# Affinity purification of HA-tagged SARS-CoV NSP6 from human A549 cells

A549 lung adenocarcinoma cells were transduced with a lentivirus encoding HA-tagged NSP6 of SARS-CoV, and associated host proteins were pulled down with anti-HA agarose. Comparison was against pull-downs of unrelated HA-tagged control proteins or from non-transduced cells. NSP6 is a multi-pass ER membrane protein that helps build the double-membrane vesicles in which coronaviruses replicate.

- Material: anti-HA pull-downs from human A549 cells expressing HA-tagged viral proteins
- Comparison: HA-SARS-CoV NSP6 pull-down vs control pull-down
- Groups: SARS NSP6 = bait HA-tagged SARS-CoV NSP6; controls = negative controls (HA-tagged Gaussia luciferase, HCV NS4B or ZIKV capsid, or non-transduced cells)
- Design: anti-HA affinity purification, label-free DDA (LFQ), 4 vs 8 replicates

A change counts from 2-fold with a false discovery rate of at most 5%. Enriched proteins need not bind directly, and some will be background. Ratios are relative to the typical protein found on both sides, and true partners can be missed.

Of 2315 proteins compared, 30 were enriched.

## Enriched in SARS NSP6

| Gene | Factor |
| --- | --- |
| CAV1 | 17× |
| CAV2 | 13× |
| ATP5F1B | 12× |
| ATP5PO | 10× |
| ATP5F1A | 5.4× |

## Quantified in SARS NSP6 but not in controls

| Gene name | Replicates detected |
| --- | --- |
| SURF4 | 4/4 |
| CHAMP1 | 4/4 |
| SLC30A7 | 4/4 |
| PHLDB2 | 4/4 |
| NUMB | 4/4 |
| SLC35B2 | 4/4 |
| PLSCR1 | 4/4 |
| RAB11FIP5 | 4/4 |
| TM9SF2 | 4/4 |
| TAX1BP1 | 4/4 |
| RTF1 | 4/4 |
| ZNF644 | 4/4 |
| PIGS | 4/4 |
| GPRC5B | 4/4 |
| BRI3BP | 4/4 |
| CCDC82 | 4/4 |
| EMC4 | 4/4 |
| ERICH5 | 4/4 |
| JADE1 | 4/4 |
| MTA3 | 4/4 |
| HSPA1L | 4/4 |
| SHANK2 | 4/4 |
| GNAZ | 4/4 |
| NCOR1 | 4/4 |
| AFF4 | 4/4 |

Caveolin-1 and -2 and subunits of mitochondrial ATP synthase head the list, followed by membrane proteins of the secretory pathway such as SURF4, TM9SF2 and SLC35B2. Abundant membrane proteins like caveolins and ATP synthase also co-purify with other multi-pass viral baits, so they may partly reflect shared membrane association rather than a specific NSP6 contact.